**TG 18:0_38:4**

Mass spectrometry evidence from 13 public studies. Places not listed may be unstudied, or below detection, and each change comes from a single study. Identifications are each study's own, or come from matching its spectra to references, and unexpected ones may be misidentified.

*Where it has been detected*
* blood plasma (Homo sapiens) — 3 studies
* liver (Mus musculus) — 2 studies
* blood serum (Homo sapiens) — 1 study
* umbilical cord blood plasma (Homo sapiens) — 1 study
* MCF-7 cells (Homo sapiens) — 1 study
* A549 cells (Homo sapiens) — 1 study
* T3M4 cells (Homo sapiens) — 1 study
* bone marrow-derived macrophages (Mus musculus) — 1 study
* liver tumor (Mus musculus) — 1 study
* white adipose tissue (Myotis lucifugus) — 1 study

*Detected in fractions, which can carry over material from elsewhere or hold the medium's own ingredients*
* SH-SY5Y cells, endolysosomes (Homo sapiens) — 1 study

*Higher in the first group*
* acetylated LDL preload vs untreated, in bone marrow-derived macrophages from male C57BL/6J mice: 16× (n=4)
* TLR3 ligand (48 h) vs untreated, in bone marrow-derived macrophages from male C57BL/6J mice: 20× (n=4)
* TLR4 ligand (48 h) vs untreated, in bone marrow-derived macrophages from male C57BL/6J mice: 29× (n=4)
* TLR3 ligand (48 h) vs no ligand, both preloaded with acetylated LDL, in bone marrow-derived macrophages from male C57BL/6J mice: 2.7× (n=4); this study has 2 more such comparisons
* TLR3 ligand (24 h) vs untreated, in bone marrow-derived macrophages differentiated in culture from C57BL/6J mice: 7.6× (n=4)
* TLR4 ligand (24 h) vs untreated, in bone marrow-derived macrophages differentiated in culture from C57BL/6J mice: 5.7× (n=4)
* TLR3 ligand (48 h) vs untreated, in bone marrow-derived macrophages differentiated in culture from C57BL/6J mice: 18× (n=4)
* TLR4 ligand (48 h) vs untreated, in bone marrow-derived macrophages differentiated in culture from C57BL/6J mice: 12× (n=4)
* TLR7 ligand (48 h) vs untreated, in bone marrow-derived macrophages differentiated in culture from C57BL/6J mice: 1.7× (n=4)
* TLR3 ligand (48 h) vs untreated, wild type, in bone marrow-derived macrophages from C57BL/6J mice: 15× (n=3)
* TLR4 ligand (48 h) vs untreated, wild type, in bone marrow-derived macrophages from C57BL/6J mice: 14× (n=4)
* TLR4 ligand (48 h) vs untreated, TRIF knockout, in bone marrow-derived macrophages from C57BL/6J mice: 2.1× (n=3)
* TLR3 ligand (48 h) vs untreated, in bone marrow-derived macrophages from C57BL/6J mice: 30× (n=4)
* TLR4 ligand (48 h) vs untreated, in bone marrow-derived macrophages from C57BL/6J mice: 11× (n=4)
* TLR7 ligand (48 h) vs untreated, in bone marrow-derived macrophages from C57BL/6J mice: 4.1× (n=4)
* TLR9 ligand (48 h) vs untreated, in bone marrow-derived macrophages from C57BL/6J mice: 1.6× (n=4)
* TLR4 ligand (48 h) vs untreated, in MyD88 knockout, in bone marrow-derived macrophages from C57BL/6J mice: 2.1× (n=4)
* interferon-gamma vs untreated, in bone marrow-derived macrophages from C57BL/6J mice, wild-type: 1.9× (n=4)
* TLR3 ligand vs untreated, in bone marrow-derived macrophages from C57BL/6J mice, wild-type: 14× (n=4)
* TLR4 ligand vs untreated, in bone marrow-derived macrophages from C57BL/6J mice, wild-type: 4.2× (n=4)
* TLR4 ligand plus interferon-gamma vs untreated, in bone marrow-derived macrophages from C57BL/6J mice, wild-type: 9.7× (n=4)
* TLR4 ligand plus interferon-gamma vs untreated, in IFNAR knockout cells, in bone marrow-derived macrophages from C57BL/6J mice, IFNAR knockout: 3.3× (n=4)
* high fat diet vs control diet, both PBS injected, in liver of adult male C57BL/6N mice: 8.9× (n=4)
* chronic 10% CCl4 vs olive oil control, in liver of adult male mice: 2.2× (n=6)
* tumor vs adjacent liver, high fat diet with diethylnitrosamine, in hepatocellular carcinoma tumor tissue of adult male C57BL/6N mice vs liver of adult male C57BL/6N mice: 3× (n=4)
* giredestrant (7 days) vs DMSO, in human MCF-7 breast cancer cells: 3.2× (n=4)
* giredestrant (14 days) vs DMSO, in human MCF-7 breast cancer cells: 2× (n=4)
* giredestrant (1 nM, 7 days) vs DMSO, in human MCF-7 breast cancer cells: 4.1× (n=4)
* palbociclib (200 nM, 7 days) vs DMSO, in human MCF-7 breast cancer cells: 3.3× (n=4)
* giredestrant plus palbociclib (7 days) vs DMSO, in human MCF-7 breast cancer cells: 19× (n=4)
* giredestrant (1 nM, 7 days) vs DMSO, in human T-47D breast cancer cells: 1.8× (n=4)
* palbociclib (200 nM, 7 days) vs DMSO, in human T-47D breast cancer cells: 1.7× (n=4)
* giredestrant plus palbociclib (7 days) vs DMSO, in human T-47D breast cancer cells: 3.2× (n=4)

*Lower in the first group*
* TLR2 ligand (48 h) vs untreated, in bone marrow-derived macrophages from male C57BL/6J mice: 2.1× (n=4)
* TLR9 ligand (48 h) vs untreated, in bone marrow-derived macrophages from male C57BL/6J mice: 2.9× (n=4)
* TLR4 ligand vs untreated, in IFNAR knockout cells, in bone marrow-derived macrophages from C57BL/6J mice, IFNAR knockout: 2.2× (n=4)